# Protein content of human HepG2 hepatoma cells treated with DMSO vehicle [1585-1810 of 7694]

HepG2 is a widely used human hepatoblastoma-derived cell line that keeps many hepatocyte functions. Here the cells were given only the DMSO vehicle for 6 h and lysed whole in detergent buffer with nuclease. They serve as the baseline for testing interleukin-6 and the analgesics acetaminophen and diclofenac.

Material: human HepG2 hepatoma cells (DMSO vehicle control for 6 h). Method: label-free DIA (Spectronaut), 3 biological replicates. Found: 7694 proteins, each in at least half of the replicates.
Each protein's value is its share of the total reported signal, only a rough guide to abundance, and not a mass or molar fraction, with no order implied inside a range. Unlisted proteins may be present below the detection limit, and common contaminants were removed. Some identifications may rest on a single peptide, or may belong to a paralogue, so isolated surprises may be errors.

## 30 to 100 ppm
• ABCF2 – ATP-binding cassette sub-family F member 2
• ABT1 – Activator of basal transcription 1
• ACADS – Short-chain specific acyl-CoA dehydrogenase, mitochondrial
• ACBD3 – Golgi resident protein GCP60
• ACYP1 – Acylphosphatase-1
• AIFM2 – Ferroptosis suppressor protein 1
• ALG1 – Chitobiosyldiphosphodolichol beta-mannosyltransferase
• AP1G1 – AP-1 complex subunit gamma-1
• AP2S1 – AP-2 complex subunit sigma
• ARAP1 – Arf-GAP with Rho-GAP domain, ANK repeat and PH domain-containing protein 1
• ARF5 – ADP-ribosylation factor 5
• ARF6 – ADP-ribosylation factor 6
• ARGLU1 – Arginine and glutamate-rich protein 1
• ARHGEF1 – Rho guanine nucleotide exchange factor 1
• ARL3 – ADP-ribosylation factor-like protein 3
• ARSB – Arylsulfatase B
• ATP5MJ – ATP synthase F(0) complex subunit j, mitochondrial
• AURKAIP1 – Small ribosomal subunit protein mS38
• BAX – Apoptosis regulator BAX
• BCAT1 – Branched-chain-amino-acid aminotransferase, cytosolic
• BOP1 – Ribosome biogenesis protein BOP1
• BRIX1 – Ribosome biogenesis protein BRX1 homolog
• C11orf54 – Ester hydrolase C11orf54
• C4A – Complement C4-A
• CA5A – Carbonic anhydrase 5A, mitochondrial
• CAD – Multifunctional protein CAD
• CALM1/CALM2/CALM3 – Calmodulin-1
• CBS – Cystathionine beta-synthase
• CBX5 – Chromobox protein homolog 5
• CCDC134 – Coiled-coil domain-containing protein 134
• CCDC6 – Coiled-coil domain-containing protein 6
• CCNK – Cyclin-K
• CEPT1 – Choline/ethanolaminephosphotransferase 1
• CHLSN – Protein cholesin
• CHMP3 – Charged multivesicular body protein 3
• CISD1 – CDGSH iron-sulfur domain-containing protein 1
• CKAP5 – Cytoskeleton-associated protein 5
• CKB – Creatine kinase B-type
• CLPTM1 – Putative lipid scramblase CLPTM1
• CMBL – Carboxymethylenebutenolidase homolog
• CNPY3 – Protein canopy homolog 3
• COPG2 – Coatomer subunit gamma-2
• COPS6 – COP9 signalosome complex subunit 6
• COQ8A – Atypical kinase COQ8A, mitochondrial
• CRIP2 – Cysteine-rich protein 2
• CRYL1 – Lambda-crystallin homolog
• CSNK2A2 – Casein kinase II subunit alpha'
• DARS2 – Aspartate--tRNA ligase, mitochondrial
• DDC – Aromatic-L-amino-acid decarboxylase
• DDX23 – Probable ATP-dependent RNA helicase DDX23
• DDX56 – Probable ATP-dependent RNA helicase DDX56
• DIP2B – Disco-interacting protein 2 homolog B
• DTD1 – D-aminoacyl-tRNA deacylase 1
• DYNC1LI1 – Cytoplasmic dynein 1 light intermediate chain 1
• EBNA1BP2 – Probable rRNA-processing protein EBP2
• ECHDC1 – Ethylmalonyl-CoA decarboxylase
• EIF3K – Eukaryotic translation initiation factor 3 subunit K
• ELAC2 – Zinc phosphodiesterase ELAC protein 2
• ELOB – Elongin-B
• ENSA – Alpha-endosulfine
• ERAP1 – Endoplasmic reticulum aminopeptidase 1
• ERG28 – Ergosterol biosynthetic protein 28 homolog
• ERH – Enhancer of rudimentary homolog
• ERLIN1 – Erlin-1
• EXOSC4 – Exosome complex component RRP41
• FAM136A – Protein FAM136A
• FAM169A – Soluble lamin-associated protein of 75 kDa
• FBXO22 – F-box only protein 22
• FKBP5 – Peptidyl-prolyl cis-trans isomerase FKBP5
• FXR1 – RNA-binding protein FXR1
• GAA – Lysosomal alpha-glucosidase
• GADD45GIP1 – Large ribosomal subunit protein mL64
• GDI1 – Rab GDP dissociation inhibitor alpha
• GET4 – Golgi to ER traffic protein 4 homolog
• GGCX – Vitamin K-dependent gamma-carboxylase
• GIGYF2 – GRB10-interacting GYF protein 2
• GLYAT – Glycine N-acyltransferase
• GMPPB – Mannose-1-phosphate guanylyltransferase catalytic subunit beta
• GNE – Bifunctional UDP-N-acetylglucosamine 2-epimerase/N-acetylmannosamine kinase
• GNS – N-acetylglucosamine-6-sulfatase
• GOPC – Golgi-associated PDZ and coiled-coil motif-containing protein
• GSPT2 – Eukaryotic peptide chain release factor GTP-binding subunit ERF3B
• HCFC1 – Host cell factor 1
• HDAC2 – Histone deacetylase 2
• HIGD1A – HIG1 domain family member 1A, mitochondrial
• HS2ST1 – Heparan sulfate 2-O-sulfotransferase 1
• HSP90AA4P – Putative heat shock protein HSP 90-alpha A4
• HTRA2 – Serine protease HTRA2, mitochondrial
• HUWE1 – E3 ubiquitin-protein ligase HUWE1
• IDH3A – Isocitrate dehydrogenase [NAD] subunit alpha, mitochondrial
• IPO9 – Importin-9
• IRF2BP2 – Interferon regulatory factor 2-binding protein 2
• ISOC2 – Isochorismatase domain-containing protein 2
• IWS1 – Protein IWS1 homolog
• KTN1 – Kinectin
• KYAT3 – Kynurenine--oxoglutarate transaminase 3
• LAMC1 – Laminin subunit gamma-1
• LIMA1 – LIM domain and actin-binding protein 1
• MAN2A1 – Alpha-mannosidase 2
• MAP2K2 – Dual specificity mitogen-activated protein kinase kinase 2
• MAP4K4 – Mitogen-activated protein kinase kinase kinase kinase 4
• MECR – Enoyl-[acyl-carrier-protein] reductase, mitochondrial
• METAP1 – Methionine aminopeptidase 1
• MKI67 – Proliferation marker protein Ki-67
• MOB4 – MOB-like protein phocein
• MRPL13 – Large ribosomal subunit protein uL13m
• MRPL2 – Large ribosomal subunit protein uL2m
• MRPL22 – Large ribosomal subunit protein uL22m
• MRPL23 – Large ribosomal subunit protein uL23m
• MRPL4 – Large ribosomal subunit protein uL4m
• MRPL40 – Large ribosomal subunit protein mL40
• MRPL41 – Large ribosomal subunit protein mL41
• MRPL43 – Large ribosomal subunit protein mL43
• MRPL44 – Large ribosomal subunit protein mL44
• MRPL58 – Large ribosomal subunit protein mL62
• MRPS15 – Small ribosomal subunit protein uS15m
• MRPS18B – Small ribosomal subunit protein mS40
• MRPS2 – Small ribosomal subunit protein uS2m
• MRPS31 – Small ribosomal subunit protein mS31
• MRPS9 – Small ribosomal subunit protein uS9m
• MSMO1 – Methylsterol monooxygenase 1
• MT-ATP6 – ATP synthase F(0) complex subunit a
• MTCH1 – Mitochondrial carrier homolog 1
• NAPA – Alpha-soluble NSF attachment protein
• NDUFB7 – NADH dehydrogenase [ubiquinone] 1 beta subcomplex subunit 7
• NDUFS2 – NADH dehydrogenase [ubiquinone] iron-sulfur protein 2, mitochondrial
• NDUFS6 – NADH dehydrogenase [ubiquinone] iron-sulfur protein 6, mitochondrial
• NFATC2IP – NFATC2-interacting protein
• NIF3L1 – NIF3-like protein 1
• NIPSNAP2 – Protein NipSnap homolog 2
• NLN – Neurolysin, mitochondrial
• NOC2L – Nucleolar complex protein 2 homolog
• NOP9 – Nucleolar protein 9
• NRDC – Nardilysin
• NUBP2 – Cytosolic Fe-S cluster assembly factor NUBP2
• NUP107 – Nuclear pore complex protein Nup107
• NUP160 – Nuclear pore complex protein Nup160
• NUP214 – Nuclear pore complex protein Nup214
• NUP88 – Nuclear pore complex protein Nup88
• OSBP – Oxysterol-binding protein 1
• PAFAH1B3 – Platelet-activating factor acetylhydrolase IB subunit alpha1
• PCCB – Propionyl-CoA carboxylase beta chain, mitochondrial
• PCYOX1 – Prenylcysteine oxidase 1
• PDCD6 – Programmed cell death protein 6
• PDXP – Chronophin
• PELP1 – Proline-, glutamic acid- and leucine-rich protein 1
• PFDN2 – Prefoldin subunit 2
• PNPO – Pyridoxine-5'-phosphate oxidase
• POGLUT3 – Protein O-glucosyltransferase 3
• POLR1A – DNA-directed RNA polymerase I subunit RPA1
• POLR2E – DNA-directed RNA polymerases I, II, and III subunit RPABC1
• POTEI – POTE ankyrin domain family member I
• PPP4R3B – Serine/threonine-protein phosphatase 4 regulatory subunit 3B
• PRPSAP1 – Phosphoribosyl pyrophosphate synthase-associated protein 1
• PRRC1 – Protein PRRC1
• PSMD9 – 26S proteasome non-ATPase regulatory subunit 9
• PTCD3 – Small ribosomal subunit protein mS39
• PTK7 – Inactive tyrosine-protein kinase 7
• PYM1 – Partner of Y14 and mago
• QKI – KH domain-containing RNA-binding protein QKI
• RAB18 – Ras-related protein Rab-18
• RAB32 – Ras-related protein Rab-32
• RAB35 – Ras-related protein Rab-35
• RABGGTA – Geranylgeranyl transferase type-2 subunit alpha
• RABL6 – Rab-like protein 6
• RAE1 – mRNA export factor RAE1
• RANBP6 – Ran-binding protein 6
• RAVER1 – Ribonucleoprotein PTB-binding 1
• RELN – Reelin
• RFC2 – Replication factor C subunit 2
• RFC4 – Replication factor C subunit 4
• RFC5 – Replication factor C subunit 5
• RGPD8 – RANBP2-like and GRIP domain-containing protein 8
• RPA1 – Replication protein A 70 kDa DNA-binding subunit
• RRM1 – Ribonucleoside-diphosphate reductase large subunit
• RRP1B – Ribosomal RNA processing protein 1 homolog B
• SAP30BP – SAP30-binding protein
• SARDH – Sarcosine dehydrogenase, mitochondrial
• SCAMP3 – Secretory carrier-associated membrane protein 3
• SEC63 – Translocation protein SEC63 homolog
• SFXN3 – Sideroflexin-3
• SHPRH – E3 ubiquitin-protein ligase SHPRH
• SLC1A4 – Neutral amino acid transporter A
• SLC2A3 – Solute carrier family 2, facilitated glucose transporter member 3
• SMARCA1 – SWI/SNF-related matrix-associated actin-dependent regulator of chromatin subfamily A member 1
• SMARCA4 – SWI/SNF-related matrix-associated actin-dependent regulator of chromatin subfamily A member 4
• SMARCA5 – SWI/SNF-related matrix-associated actin-dependent regulator of chromatin subfamily A member 5
• SMC2 – Structural maintenance of chromosomes protein 2
• SMU1 – WD40 repeat-containing protein SMU1
• SNRPB2 – U2 small nuclear ribonucleoprotein B''
• SNW1 – SNW domain-containing protein 1
• SPATS2L – SPATS2-like protein
• SPTLC1 – Serine palmitoyltransferase 1
• STIM1 – Stromal interaction molecule 1
• STRN3 – Striatin-3
• TBRG4 – FAST kinase domain-containing protein 4
• TES – Testin
• THEM6 – Protein THEM6
• TIAL1 – Nucleolysin TIAR
• TMED4 – Transmembrane emp24 domain-containing protein 4
• TMEM135 – Transmembrane protein 135
• TMEM43 – Transmembrane protein 43
• TP53BP1 – TP53-binding protein 1
• TRIM71 – E3 ubiquitin-protein ligase TRIM71
• TRIR – Telomerase RNA component interacting RNase
• TSNAX – Translin-associated protein X
• TTN – Titin
• TYMS – Thymidylate synthase
• UBA6 – Ubiquitin-like modifier-activating enzyme 6
• UBE2D1 – Ubiquitin-conjugating enzyme E2 D1
• UBE2D2 – Ubiquitin-conjugating enzyme E2 D2
• UBTF – Nucleolar transcription factor 1
• UFL1 – E3 UFM1-protein ligase 1
• UFM1 – Ubiquitin-fold modifier 1
• UNG – Uracil-DNA glycosylase
• USP10 – Ubiquitin carboxyl-terminal hydrolase 10
• VBP1 – Prefoldin subunit 3
• VPS13A – Intermembrane lipid transfer protein VPS13A
• VSNL1 – Visinin-like protein 1
• WDR81 – WD repeat-containing protein 81
• XRCC1 – DNA repair protein XRCC1
• XYLB – Xylulose kinase
• YES1 – Tyrosine-protein kinase Yes
• YTHDF3 – YTH domain-containing family protein 3
• ZFAND2A – AN1-type zinc finger protein 2A
• ZFR – Zinc finger RNA-binding protein